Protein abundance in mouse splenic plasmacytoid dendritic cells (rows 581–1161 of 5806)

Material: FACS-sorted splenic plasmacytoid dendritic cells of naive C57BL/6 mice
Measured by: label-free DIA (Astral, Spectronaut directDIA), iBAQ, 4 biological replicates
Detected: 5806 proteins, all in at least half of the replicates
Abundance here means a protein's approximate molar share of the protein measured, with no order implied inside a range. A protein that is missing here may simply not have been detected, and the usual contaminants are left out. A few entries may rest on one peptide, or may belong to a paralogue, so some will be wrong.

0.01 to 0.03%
gene	protein_name
Abce1	ATP-binding cassette sub-family E member 1
Acaa2	3-ketoacyl-CoA thiolase, mitochondrial
Acad9	Complex I assembly factor ACAD9, mitochondrial
Acadm	Medium-chain specific acyl-CoA dehydrogenase, mitochondrial
Acads	Short-chain specific acyl-CoA dehydrogenase, mitochondrial
Acat2	Acetyl-CoA acetyltransferase, cytosolic
Acly	ATP-citrate synthase
Acot9	Acyl-coenzyme A thioesterase 9, mitochondrial
Acp1	Low molecular weight phosphotyrosine protein phosphatase
Actl6a	Actin-like protein 6A
Actn4	Alpha-actinin-4
Actr1a	Alpha-centractin
Acyp1	Acylphosphatase-1
Adk	Adenosine kinase
Adsl	Adenylosuccinate lyase
Adss2	Adenylosuccinate synthetase isozyme 2
Ahsa1	Activator of 90 kDa heat shock protein ATPase homolog 1
Aifm1	Apoptosis-inducing factor 1, mitochondrial
Aimp1	Aminoacyl tRNA synthase complex-interacting multifunctional protein 1
Aip	AH receptor-interacting protein
Aldh1b1	Aldehyde dehydrogenase X, mitochondrial
Aldh3a2	Aldehyde dehydrogenase family 3 member A2
Alox5ap	Arachidonate 5-lipoxygenase-activating protein
Anxa1	Annexin A1
Anxa4	Annexin A4
Ap1b1	AP-1 complex subunit beta-1
Ap1m1	AP-1 complex subunit mu-1
Ap2s1	AP-2 complex subunit sigma
Apbb1ip	Amyloid beta A4 precursor protein-binding family B member 1-interacting protein
Api5	Apoptosis inhibitor 5
Aprt	Adenine phosphoribosyltransferase
Arf4	ADP-ribosylation factor 4
Arf5	ADP-ribosylation factor 5
Arf6	ADP-ribosylation factor 6
Arglu1	Arginine and glutamate-rich protein 1
Arhgap1	Rho GTPase-activating protein 1
Arhgap25	Rho GTPase-activating protein 25
Arhgef1	Rho guanine nucleotide exchange factor 1
Arhgef6	Rho guanine nucleotide exchange factor 6
Arl6ip5	PRA1 family protein 3
Arl8a	ADP-ribosylation factor-like protein 8A
Arpp19	cAMP-regulated phosphoprotein 19
As3mt	Arsenite methyltransferase
Asl	Argininosuccinate lyase
Asph	Aspartyl/asparaginyl beta-hydroxylase
Atg3	Ubiquitin-like-conjugating enzyme ATG3
Atp1a1	Sodium/potassium-transporting ATPase subunit alpha-1
Atp1a2	Sodium/potassium-transporting ATPase subunit alpha-2
Atp2a2	Sarcoplasmic/endoplasmic reticulum calcium ATPase 2
Atp5pb	ATP synthase peripheral stalk subunit b, mitochondrial
Atp5pf	ATP synthase peripheral stalk subunit F6, mitochondrial
Atp6v0d1	V-type proton ATPase subunit d 1
Atp6v1e1	V-type proton ATPase subunit E 1
Atp6v1g1	V-type proton ATPase subunit G 1
Bacc1	BPTF-associated chromatin complex component 1
Bcap31	B-cell receptor-associated protein 31
Bcat2	Branched-chain-amino-acid aminotransferase, mitochondrial
Bin1	Myc box-dependent-interacting protein 1
Blmh	Bleomycin hydrolase
Bphl	Serine hydrolase BPHL
Bst2	Bone marrow stromal antigen 2
Btf3l4	Transcription factor BTF3 homolog 4
Bub3	Mitotic checkpoint protein BUB3
Bzw1	eIF5-mimic protein 2
Ca2	Carbonic anhydrase 2
Cacybp	Calcyclin-binding protein
Cand1	Cullin-associated NEDD8-dissociated protein 1
Capn1	Calpain-1 catalytic subunit
Capn2	Calpain-2 catalytic subunit
Capns1	Calpain small subunit 1
Casp3	Caspase-3
Casp6	Caspase-6
Cast	Calpastatin
Cbr1	Carbonyl reductase [NADPH] 1
Cbx1	Chromobox protein homolog 1
Cbx5	Chromobox protein homolog 5
Cd2ap	CD2-associated protein
Cd68	Macrosialin
Cdc37	Hsp90 co-chaperone Cdc37
Cdc5l	Cell division cycle 5-like protein
Cdv3	Protein CDV3
Cggbp1	CGG triplet repeat-binding protein 1
Chchd3	MICOS complex subunit Mic19
Chmp1a	Charged multivesicular body protein 1a
Chmp1b1	Charged multivesicular body protein 1B1
Chmp2a	Charged multivesicular body protein 2a
Chmp5	Charged multivesicular body protein 5
Chordc1	Cysteine and histidine-rich domain-containing protein 1
Cirbp	Cold-inducible RNA-binding protein
Cisd1	CDGSH iron-sulfur domain-containing protein 1
Ckb	Creatine kinase B-type
Clint1	Clathrin interactor 1
Cmas	N-acylneuraminate cytidylyltransferase
Cmpk2	UMP-CMP kinase 2, mitochondrial
Cnbp	CCHC-type zinc finger nucleic acid binding protein
Cnn2	Calponin-2
Cnpy3	Protein canopy homolog 3
Copa	Coatomer subunit alpha
Copb1	Coatomer subunit beta
Copb2	Coatomer subunit beta'
Cope	Coatomer subunit epsilon
Cops4	COP9 signalosome complex subunit 4
Cops6	COP9 signalosome complex subunit 6
Copz1	Coatomer subunit zeta-1
Cox6b1	Cytochrome c oxidase subunit 6B1
Cpne1	Copine-1
Cpsf6	Cleavage and polyadenylation specificity factor subunit 6
Creg1	Protein CREG1
Crip1	Cysteine-rich protein 1
Crkl	Crk-like protein
Crlf3	Cytokine receptor-like factor 3
Cse1l	Exportin-2
Csnk2a1	Casein kinase II subunit alpha
Csrp1	Cysteine and glycine-rich protein 1
Cstf2	Cleavage stimulation factor subunit 2
Ctbp1	C-terminal-binding protein 1
Ctsh	Pro-cathepsin H
Cyb5b	Cytochrome b5 type B
Cyba	Cytochrome b-245 light chain
Cybb	NADPH oxidase 2
Cyria	CYFIP-related Rac1 interactor A
Cyrib	CYFIP-related Rac1 interactor B
Cyth4	Cytohesin-4
Ddb1	DNA damage-binding protein 1
Ddx1	ATP-dependent RNA helicase DDX1
Ddx21	Nucleolar RNA helicase 2
Ddx3x	ATP-dependent RNA helicase DDX3X
Ddx6	Probable ATP-dependent RNA helicase DDX6
Decr1	2,4-dienoyl-CoA reductase [(3E)-enoyl-CoA-producing], mitochondrial
Denr	Density-regulated protein
Dhfr	Dihydrofolate reductase
Dhrs7	Dehydrogenase/reductase SDR family member 7
Diaph1	Protein diaphanous homolog 1
Dkc1	H/ACA ribonucleoprotein complex subunit DKC1
Dlat	Dihydrolipoyllysine-residue acetyltransferase component of pyruvate dehydrogenase complex, mitochondrial
Dld	Dihydrolipoyl dehydrogenase, mitochondrial
Dlst	Dihydrolipoyllysine-residue succinyltransferase component of 2-oxoglutarate dehydrogenase complex, mitochondrial
Dnaja1	DnaJ homolog subfamily A member 1
Dnaja2	DnaJ homolog subfamily A member 2
Dnajc3	DnaJ homolog subfamily C member 3
Dnm2	Dynamin-2
Dnpep	Aspartyl aminopeptidase
Dock2	Dedicator of cytokinesis protein 2
Dock8	Dedicator of cytokinesis protein 8
Dpm1	Dolichol-phosphate mannosyltransferase subunit 1
Dpp3	Dipeptidyl peptidase 3
Dr1	Protein Dr1
Drap1	Dr1-associated corepressor
Dsp	Desmoplakin
Dync1h1	Cytoplasmic dynein 1 heavy chain 1
Dync1i2	Cytoplasmic dynein 1 intermediate chain 2
Dync1li1	Cytoplasmic dynein 1 light intermediate chain 1
Ear1	Eosinophil cationic protein 1
Ear2	Eosinophil cationic protein 2
Ebp	3-beta-hydroxysteroid-Delta(8),Delta(7)-isomerase
Ech1	Delta(3,5)-Delta(2,4)-dienoyl-CoA isomerase, mitochondrial
Echs1	Enoyl-CoA hydratase, mitochondrial
Eci1	Enoyl-CoA delta isomerase 1, mitochondrial
Edf1	Endothelial differentiation-related factor 1
Eif1a	Eukaryotic translation initiation factor 1A
Eif2s2	Eukaryotic translation initiation factor 2 subunit 2
Eif3a	Eukaryotic translation initiation factor 3 subunit A
Eif3b	Eukaryotic translation initiation factor 3 subunit B
Eif3c	Eukaryotic translation initiation factor 3 subunit C
Eif3d	Eukaryotic translation initiation factor 3 subunit D
Eif3e	Eukaryotic translation initiation factor 3 subunit E
Eif3f	Eukaryotic translation initiation factor 3 subunit F
Eif3g	Eukaryotic translation initiation factor 3 subunit G
Eif3h	Eukaryotic translation initiation factor 3 subunit H
Eif3i	Eukaryotic translation initiation factor 3 subunit I
Eif3j1	Eukaryotic translation initiation factor 3 subunit J-A
Eif3k	Eukaryotic translation initiation factor 3 subunit K
Eif3l	Eukaryotic translation initiation factor 3 subunit L
Eif3m	Eukaryotic translation initiation factor 3 subunit M
Eif4a1	Eukaryotic initiation factor 4A-I
Eif4b	Eukaryotic translation initiation factor 4B
Eif4e	Eukaryotic translation initiation factor 4E
Eif4h	Eukaryotic translation initiation factor 4H
Eif5	Eukaryotic translation initiation factor 5
Eif6	Eukaryotic translation initiation factor 6
Elmo1	Engulfment and cell motility protein 1
Elob	Elongin-B
Eloc	Elongin-C
Emc7	Endoplasmic reticulum membrane protein complex subunit 7
Eprs1	Bifunctional glutamate/proline--tRNA ligase
Eps15	Epidermal growth factor receptor substrate 15
Erap1	Endoplasmic reticulum aminopeptidase 1
Ergic1	Endoplasmic reticulum-Golgi intermediate compartment protein 1
Esyt1	Extended synaptotagmin-1
Etf1	Eukaryotic peptide chain release factor subunit 1
Ewsr1	RNA-binding protein EWS
Ezr	Ezrin
Fabp5	Fatty acid-binding protein 5
Farsa	Phenylalanine--tRNA ligase alpha subunit
Farsb	Phenylalanine--tRNA ligase beta subunit
Fdxr	NADPH:adrenodoxin oxidoreductase, mitochondrial
Fen1	Flap endonuclease 1
Fkbp1a	Peptidyl-prolyl cis-trans isomerase FKBP1A
Fkbp3	Peptidyl-prolyl cis-trans isomerase FKBP3
Fkbp4	Peptidyl-prolyl cis-trans isomerase FKBP4
Flna	Filamin-A
Fmnl1	Formin-like protein 1
Fnbp1	Formin-binding protein 1
Frg1	Protein FRG1
Fyn	Tyrosine-protein kinase Fyn
G3bp1	Ras GTPase-activating protein-binding protein 1
G6pdx	Glucose-6-phosphate 1-dehydrogenase X
Galk1	Galactokinase
Gdi1	Rab GDP dissociation inhibitor alpha
Get3	ATPase GET3
Gimap4	GTPase IMAP family member 4
Glo1	Lactoylglutathione lyase
Glrx3	Glutaredoxin-3
Glyr1	Cytokine-like nuclear factor N-PAC
Gmfg	Glia maturation factor gamma
Gmppb	Mannose-1-phosphate guanylyltransferase catalytic subunit beta
Gorasp2	Golgi reassembly-stacking protein 2
Got1	Aspartate aminotransferase, cytoplasmic
Gpd1l	Glycerol-3-phosphate dehydrogenase 1-like protein
Gpd2	Glycerol-3-phosphate dehydrogenase, mitochondrial
Grhpr	Glyoxylate reductase/hydroxypyruvate reductase
Grpel1	GrpE protein homolog 1, mitochondrial
Gsr	Glutathione reductase, mitochondrial
Gsto1	Glutathione S-transferase omega-1
H2-Aa	H-2 class II histocompatibility antigen, A-B alpha chain
H2-Eb1	H-2 class II histocompatibility antigen, E-B beta chain
Hadh	Hydroxyacyl-coenzyme A dehydrogenase, mitochondrial
Hars1	Histidine--tRNA ligase, cytoplasmic
Hdac1	Histone deacetylase 1
Hdlbp	Vigilin
Hk1	Hexokinase-1
Hmgcl	Hydroxymethylglutaryl-CoA lyase, mitochondrial
Hmgn5	High mobility group nucleosome-binding domain-containing protein 5
Hmox1	Heme oxygenase 1
Hmox2	Heme oxygenase 2
Hnrnpdl	Heterogeneous nuclear ribonucleoprotein D-like
Hpcal1	Hippocalcin-like protein 1
Hsd17b10	3-hydroxyacyl-CoA dehydrogenase type-2
Hsd17b4	Peroxisomal multifunctional enzyme type 2
Iah1	Isoamyl acetate-hydrolyzing esterase 1 homolog
Idh3b	Q91Isocitrate dehydrogenase
Idh3g	Isocitrate dehydrogenase [NAD] subunit gamma 1, mitochondrial
Idi1	Isopentenyl-diphosphate Delta-isomerase 1
Ifi30	Gamma-interferon-inducible lysosomal thiol reductase
Igkc	Immunoglobulin kappa constant
Il16	Pro-interleukin-16
Ilf2	Interleukin enhancer-binding factor 2
Ilf3	Interleukin enhancer-binding factor 3
Ilk	Scaffold protein ILK
Immt	MICOS complex subunit Mic60
Impdh2	Inosine-5'-monophosphate dehydrogenase 2
Iqgap2	Ras GTPase-activating-like protein IQGAP2
Irf2bp2	Interferon regulatory factor 2-binding protein 2
Isg15	Ubiquitin-like protein ISG15
Isoc1	Isochorismatase domain-containing protein 1
Ist1	IST1 homolog
Itpa	Inosine triphosphate pyrophosphatase
Ivd	Isovaleryl-CoA dehydrogenase, mitochondrial
Jup	Junction plakoglobin
Kars1	Lysine--tRNA ligase
Kbtbd11	Kelch repeat and BTB domain-containing protein 11
Kynu	Kynureninase
Lamtor3	Ragulator complex protein LAMTOR3
Lcn2	Neutrophil gelatinase-associated lipocalin
Lgals3	Galectin-3
Lims1	LIM and senescent cell antigen-like-containing domain protein 1
Lrrc47	Leucine-rich repeat-containing protein 47
Lrrfip1	Leucine-rich repeat flightless-interacting protein 1
Lsm2	U6 snRNA-associated Sm-like protein LSm2
Lsm7	U6 snRNA-associated Sm-like protein LSm7
Ltf	Lactotransferrin
Luc7l	Putative RNA-binding protein Luc7-like 1
Lyn	Tyrosine-protein kinase Lyn
Lyrm4	LYR motif-containing protein 4
Lyz2	Lysozyme C-2
Lzic	Protein LZIC
M6pr	Cation-dependent mannose-6-phosphate receptor
Mapk14	Mitogen-activated protein kinase 14
Marcks	Myristoylated alanine-rich C-kinase substrate
Mat2a	S-adenosylmethionine synthase isoform type-2
Mat2b	Methionine adenosyltransferase 2 subunit beta
Matr3	Matrin-3
Mbnl1	Muscleblind-like protein 1
Mecp2	Methyl-CpG-binding protein 2
Metap2	Methionine aminopeptidase 2
Mlec	Malectin
Mndal	Myeloid cell nuclear differentiation antigen-like protein
Mob1b	MOB kinase activator 1B
Mogs	Mannosyl-oligosaccharide glucosidase
Mpo	Myeloperoxidase
mt-Co3	Cytochrome c oxidase subunit 3
Mtap	S-methyl-5'-thioadenosine phosphorylase
Mtarc2	Mitochondrial amidoxime reducing component 2
Mtch2	Mitochondrial carrier homolog 2
Mtpn	Myotrophin
Mvp	Major vault protein
Mybbp1a	Myb-binding protein 1A
Mydgf	Myeloid-derived growth factor
Myh10	Myosin-10
Myl12a	Q6Myosin, light chain 12A, regulatory, non-sarcomeric
Mzb1	Marginal zone B- and B1-cell-specific protein
Naga	Alpha-N-acetylgalactosaminidase
Nampt	Nicotinamide phosphoribosyltransferase
Nans	N-acetylneuraminate-9-phosphate synthase
Nap1l1	Nucleosome assembly protein 1-like 1
Nap1l4	Nucleosome assembly protein 1-like 4
Napa	Alpha-soluble NSF attachment protein
Nars1	Asparagine--tRNA ligase, cytoplasmic
Ncf1	Neutrophil cytosol factor 1
Ndufa10	NADH dehydrogenase [ubiquinone] 1 alpha subcomplex subunit 10, mitochondrial
Ndufa12	NADH dehydrogenase [ubiquinone] 1 alpha subcomplex subunit 12
Ndufa13	NADH dehydrogenase [ubiquinone] 1 alpha subcomplex subunit 13
Ndufa5	NADH dehydrogenase [ubiquinone] 1 alpha subcomplex subunit 5
Ndufa6	NADH dehydrogenase [ubiquinone] 1 alpha subcomplex subunit 6
Ndufa7	NADH dehydrogenase [ubiquinone] 1 alpha subcomplex subunit 7
Ndufb11	NADH dehydrogenase [ubiquinone] 1 beta subcomplex subunit 11, mitochondrial
Ndufb4	NADH dehydrogenase [ubiquinone] 1 beta subcomplex subunit 4
Ndufb9	NADH dehydrogenase [ubiquinone] 1 beta subcomplex subunit 9
Ndufs1	NADH-ubiquinone oxidoreductase 75 kDa subunit, mitochondrial
Ndufs2	NADH dehydrogenase [ubiquinone] iron-sulfur protein 2, mitochondrial
Ndufs3	NADH dehydrogenase [ubiquinone] iron-sulfur protein 3, mitochondrial
Ndufs4	NADH dehydrogenase [ubiquinone] iron-sulfur protein 4, mitochondrial
Ndufs7	NADH dehydrogenase [ubiquinone] iron-sulfur protein 7, mitochondrial
Necap2	Adaptin ear-binding coat-associated protein 2
Nedd8	Ubiquitin-like protein NEDD8
Nhp2	H/ACA ribonucleoprotein complex subunit 2
Niban1	Protein Niban 1
Nipsnap3b	Protein NipSnap homolog 3B
Nit2	Omega-amidase NIT2
Nme3	Nucleoside diphosphate kinase 3
Nmral1	NmrA-like family domain-containing protein 1
Nmt1	Glycylpeptide N-tetradecanoyltransferase 1
Nop58	Nucleolar protein 58
Npepps	Puromycin-sensitive aminopeptidase
Nsf	Vesicle-fusing ATPase
Nudc	Nuclear migration protein nudC
Nudt16	U8 snoRNA-decapping enzyme
Nudt16l1	Tudor-interacting repair regulator protein
Nudt21	Cleavage and polyadenylation specificity factor subunit 5
Nudt3	Diphosphoinositol polyphosphate phosphohydrolase 1
Numa1	Nuclear mitotic apparatus protein 1
Ociad1	OCIA domain-containing protein 1
Ola1	Obg-like ATPase 1
Oxct1	Succinyl-CoA:3-ketoacid coenzyme A transferase 1, mitochondrial
P01864	Ig gamma-2A chain C region secreted form
Pabpc1	Polyadenylate-binding protein 1
Pacsin1	Protein kinase C and casein kinase substrate in neurons protein 1
Padi2	Protein-arginine deiminase type-2
Pafah1b1	Platelet-activating factor acetylhydrolase IB subunit beta
Paics	Bifunctional phosphoribosylaminoimidazole carboxylase/phosphoribosylaminoimidazole succinocarboxamide synthetase
Parp1	Poly [ADP-ribose] polymerase 1
Parp3	Protein mono-ADP-ribosyltransferase PARP3
Parvg	Gamma-parvin
Pbdc1	Protein PBDC1
Pcna	Proliferating cell nuclear antigen
Pcnp	PEST proteolytic signal-containing nuclear protein
Pdap1	28 kDa heat- and acid-stable phosphoprotein
Pdcd4	Programmed cell death protein 4
Pdcd5	Programmed cell death protein 5
Pdcd6	Programmed cell death protein 6
Pdcd6ip	Programmed cell death 6-interacting protein
Pdha1	Pyruvate dehydrogenase E1 component subunit alpha, somatic form, mitochondrial
Pdhb	Pyruvate dehydrogenase E1 component subunit beta, mitochondrial
Pdia2	Protein disulfide-isomerase A2
Pdlim1	PDZ and LIM domain protein 1
Pdxk	Pyridoxal kinase
Pea15	Astrocytic phosphoprotein PEA-15
Pepd	Xaa-Pro dipeptidase
Pfdn2	Prefoldin subunit 2
Pfdn6	Prefoldin subunit 6
Pgls	6-phosphogluconolactonase
Phf5a	PHD finger-like domain-containing protein 5A
Phpt1	14 kDa phosphohistidine phosphatase
Pip4k2a	Phosphatidylinositol 5-phosphate 4-kinase type-2 alpha
Plbd1	Phospholipase B-like 1
Plcg2	1-phosphatidylinositol 4,5-bisphosphate phosphodiesterase gamma-2
Plpbp	Pyridoxal phosphate homeostasis protein
Pmm2	Phosphomannomutase 2
Pnkp	Bifunctional polynucleotide phosphatase/kinase
Pnn	Pinin
Polr2e	DNA-directed RNA polymerases I, II, and III subunit RPABC1
Ppa1	Inorganic pyrophosphatase
Ppa2	Inorganic pyrophosphatase 2, mitochondrial
Ppid	Peptidyl-prolyl cis-trans isomerase D
Ppif	Peptidyl-prolyl cis-trans isomerase F, mitochondrial
Ppp1ca	Serine/threonine-protein phosphatase PP1-alpha catalytic subunit
Ppp1r11	E3 ubiquitin-protein ligase PPP1R11
Ppp1r7	Protein phosphatase 1 regulatory subunit 7
Ppp2cb	Serine/threonine-protein phosphatase 2A catalytic subunit beta isoform
Ppp3ca	Protein phosphatase 3 catalytic subunit alpha
Pqbp1	Polyglutamine-binding protein 1
Prdx4	Peroxiredoxin-4
Prep	Prolyl endopeptidase
Prg2	Bone marrow proteoglycan
Prkacb	cAMP-dependent protein kinase catalytic subunit beta
Prkcb	Protein kinase C beta type
Prkcd	Protein kinase C delta type
Prmt1	Protein arginine N-methyltransferase 1
Prpf8	Pre-mRNA-processing-splicing factor 8
Prpsap2	Phosphoribosyl pyrophosphate synthase-associated protein 2
Psip1	PC4 and SFRS1-interacting protein
Psmc3	26S proteasome regulatory subunit 6A
Psmc4	26S proteasome regulatory subunit 6B
Psmd11	26S proteasome non-ATPase regulatory subunit 11
Psmd12	26S proteasome non-ATPase regulatory subunit 12
Psmd13	26S proteasome non-ATPase regulatory subunit 13
Psmd14	26S proteasome non-ATPase regulatory subunit 14
Psmd2	26S proteasome non-ATPase regulatory subunit 2
Psmd3	26S proteasome non-ATPase regulatory subunit 3
Psmd5	26S proteasome non-ATPase regulatory subunit 5
Psmd6	26S proteasome non-ATPase regulatory subunit 6
Psmd7	26S proteasome non-ATPase regulatory subunit 7
Psmd8	26S proteasome non-ATPase regulatory subunit 8
Psmd9	26S proteasome non-ATPase regulatory subunit 9
Psme3	Proteasome activator complex subunit 3
Pspc1	Paraspeckle component 1
Ptpn1	Tyrosine-protein phosphatase non-receptor type 1
Ptrh2	Peptidyl-tRNA hydrolase 2, mitochondrial
Puf60	Poly(U)-binding-splicing factor PUF60
Pura	Transcriptional activator protein Pur-alpha
Purb	Transcriptional regulator protein Pur-beta
Pycr2	Pyrroline-5-carboxylate reductase 2
Pygb	Glycogen phosphorylase, brain form
Q91V76	Ester hydrolase C11orf54 homolog
Q9D937	Uncharacterized protein C11orf98 homolog
Qdpr	Dihydropteridine reductase
QNG1	Queuosine 5'-phosphate N-glycosylase/hydrolase
Rab18	Ras-related protein Rab-18
Rab1b	Ras-related protein Rab-1B
Rab5c	Ras-related protein Rab-5C
Rab6a	Ras-related protein Rab-6A
Rad21	Double-strand-break repair protein rad21 homolog
Rad23a	UV excision repair protein RAD23 homolog A
Rad23b	UV excision repair protein RAD23 homolog B
Rala	Ras-related protein Ral-A
Rap1b	Ras-related protein Rap-1b
Rars1	Arginine--tRNA ligase, cytoplasmic
Rassf4	Ras association domain-containing protein 4
Raver1	Ribonucleoprotein PTB-binding 1
Rbm25	RNA-binding protein 25
Rcc1	Regulator of chromosome condensation
Rhog	Rho-related GTP-binding protein RhoG
Rnase6	Ribonuclease K6
Rnps1	RNA-binding protein with serine-rich domain 1
Rpa2	Replication protein A 32 kDa subunit
Rpia	Ribose-5-phosphate isomerase
Rplp1	Large ribosomal subunit protein P1
Rps21	Small ribosomal subunit protein eS21
Rps29	Small ribosomal subunit protein uS14
Rps6ka1	Ribosomal protein S6 kinase alpha-1
Rps6ka3	Ribosomal protein S6 kinase alpha-3
Rrbp1	Ribosome-binding protein 1
Rtcb	RNA-splicing ligase RtcB homolog
RTRAF	RNA transcription, translation and transport factor protein
Rufy1	RUN and FYVE domain-containing protein 1
Ruvbl2	RuvB-like 2
S100a11	Protein S100-A11
S100a13	Protein S100-A13
Sae1	SUMO-activating enzyme subunit 1
Safb2	Scaffold attachment factor B2
Sap18	Histone deacetylase complex subunit SAP18
Sar1b	Small COPII coat GTPase SAR1B
Sash3	SAM and SH3 domain-containing protein 3
Sbds	Ribosome maturation protein SBDS
Sdha	Succinate dehydrogenase [ubiquinone] flavoprotein subunit, mitochondrial
Sdhb	Succinate dehydrogenase [ubiquinone] iron-sulfur subunit, mitochondrial
Sec11a	Signal peptidase complex catalytic subunit SEC11A
Sec11c	Signal peptidase complex catalytic subunit SEC11C
Sec22b	Vesicle-trafficking protein SEC22b
Sec23b	Protein transport protein Sec23B
Sec31a	Protein transport protein Sec31A
Sec61b	Protein transport protein Sec61 subunit beta
Sephs1	Selenide, water dikinase 1
Septin2	Septin-2
Septin9	Septin-9
Sf1	Splicing factor 1
Sf3a1	Splicing factor 3A subunit 1
Sf3a2	Splicing factor 3A subunit 2
Sf3a3	Splicing factor 3A subunit 3
Sf3b1	Splicing factor 3B subunit 1
Sf3b3	Splicing factor 3B subunit 3
Sf3b6	Splicing factor 3B subunit 6
Sfxn1	Sideroflexin-1
Sh3bgrl	Adapter Sh3bgrl
Skap2	Src kinase-associated phosphoprotein 2
Slc25a13	Electrogenic aspartate/glutamate antiporter SLC25A13, mitochondrial
Smap2	Stromal membrane-associated protein 2
Smarca5	SWI/SNF-related matrix-associated actin-dependent regulator of chromatin subfamily A member 5
Smc1a	Structural maintenance of chromosomes protein 1A
Smc3	Structural maintenance of chromosomes protein 3
Sms	Spermine synthase
Snap29	Synaptosomal-associated protein 29
Snrnp200	U5 small nuclear ribonucleoprotein 200 kDa helicase
Snrnp40	U5 small nuclear ribonucleoprotein 40 kDa protein
Snrpb2	U2 small nuclear ribonucleoprotein B''
Snw1	SNW domain-containing protein 1
Snx12	Sorting nexin-12
Snx18	Sorting nexin-18
Snx2	Sorting nexin-2
Snx3	Sorting nexin-3
Snx9	Sorting nexin-9
Sod2	Superoxide dismutase [Mn], mitochondrial
Sp110	Sp110 nuclear body protein
Spr	Sepiapterin reductase
Srm	Spermidine synthase
Srp14	Signal recognition particle 14 kDa protein
Srp68	Signal recognition particle subunit SRP68
Srp72	F8Signal recognition particle subunit SRP72
Srp9	Signal recognition particle 9 kDa protein
Srsf6	Serine/arginine-rich splicing factor 6
Ssbp1	Single-stranded DNA-binding protein, mitochondrial
Sting1	Stimulator of interferon genes protein
Stk24	Serine/threonine-protein kinase 24
Stk4	Serine/threonine-protein kinase 4
Strap	Serine-threonine kinase receptor-associated protein
Stt3a	Dolichyl-diphosphooligosaccharide--protein glycosyltransferase subunit STT3A
Stx7	Syntaxin-7
Stxbp2	Syntaxin-binding protein 2
Sucla2	Succinate--CoA ligase [ADP-forming] subunit beta, mitochondrial
Suclg2	Succinate--CoA ligase [GDP-forming] subunit beta, mitochondrial
Sugt1	Protein SGT1 homolog
Sumo1	Small ubiquitin-related modifier 1
Supt16h	FACT complex subunit SPT16
Syk	Tyrosine-protein kinase SYK
Syncrip	Heterogeneous nuclear ribonucleoprotein Q
Taf15	Q8TAF15 RNA polymerase II, TATA box binding protein (TBP)-associated factor
Tap1	Antigen peptide transporter 1
Tap2	Antigen peptide transporter 2
Tgm2	Protein-glutamine gamma-glutamyltransferase 2
Thrap3	Thyroid hormone receptor-associated protein 3
Thumpd1	THUMP domain-containing protein 1
Tmed3	Transmembrane emp24 domain-containing protein 3
Tmed5	Transmembrane emp24 domain-containing protein 5
Tmem43	Transmembrane protein 43
Tmx3	Protein disulfide-isomerase TMX3
Tom1	Target of Myb1 membrane trafficking protein
Tomm34	Mitochondrial import receptor subunit TOM34
Top2b	DNA topoisomerase 2-beta
Tpd52l2	Tumor protein D54
Trex1	Three-prime repair exonuclease 1
Trir	Telomerase RNA component interacting RNase
Tuba4a	Tubulin alpha-4A chain
Txndc12	Thioredoxin domain-containing protein 12
Txndc17	Thioredoxin domain-containing protein 17
Txnl1	Thioredoxin-like protein 1
U2af1	Splicing factor U2AF 35 kDa subunit
Uap1l1	UDP-N-acetylhexosamine pyrophosphorylase-like protein 1
Uba2	SUMO-activating enzyme subunit 2
Ube2d2	Ubiquitin-conjugating enzyme E2 D2
Ube2k	Ubiquitin-conjugating enzyme E2 K
Ube2m	NEDD8-conjugating enzyme Ubc12
Ubtf	Nucleolar transcription factor 1
Uchl5	Ubiquitin carboxyl-terminal hydrolase isozyme L5
Ufc1	Ubiquitin-fold modifier-conjugating enzyme 1
Ufm1	Ubiquitin-fold modifier 1
Ugp2	UTP--glucose-1-phosphate uridylyltransferase
Uqcrfs1	Cytochrome b-c1 complex subunit Rieske, mitochondrial
Uso1	General vesicular transport factor p115
Usp14	Ubiquitin carboxyl-terminal hydrolase 14
Usp7	Ubiquitin carboxyl-terminal hydrolase 7
Vapb	Vesicle-associated membrane protein-associated protein B
Vat1	Synaptic vesicle membrane protein VAT-1 homolog
Vav1	Proto-oncogene vav
Vbp1	Prefoldin subunit 3
Vcl	Vinculin
Vdac3	Non-selective voltage-gated ion channel VDAC3
Vps25	Vacuolar protein-sorting-associated protein 25
Vps29	Vacuolar protein sorting-associated protein 29
Vps35	Vacuolar protein sorting-associated protein 35
Vta1	Vacuolar protein sorting-associated protein VTA1 homolog
Vwa5a	von Willebrand factor A domain-containing protein 5A
Wars1	Tryptophan--tRNA ligase, cytoplasmic
Was	Actin nucleation-promoting factor WAS
Wasf2	Actin-binding protein WASF2
Wipf1	WAS/WASL-interacting protein family member 1
Xpo1	Exportin-1
Yars1	Tyrosine--tRNA ligase, cytoplasmic
Ybx3	Y-box-binding protein 3
Ykt6	Synaptobrevin homolog YKT6
Znf22	Zinc finger protein 22
Znf706	Zinc finger protein 706